## Electron transfer flavoprotein subunit beta (ETFB) in Chlorocebus sabaeus

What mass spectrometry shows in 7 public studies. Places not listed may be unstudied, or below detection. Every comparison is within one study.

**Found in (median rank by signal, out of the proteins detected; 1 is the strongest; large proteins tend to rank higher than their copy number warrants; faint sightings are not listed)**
• COS-7 cells: #400 of 7900 (1 study)
• Vero E6 cells (Chlorocebus sabaeus with Severe acute respiratory syndrome coronavirus 2): #480 of 2900 (6 studies, 330 to 1900)
• Vero E6 cells: #1200 of 5100 (2 studies, 380 to 2000)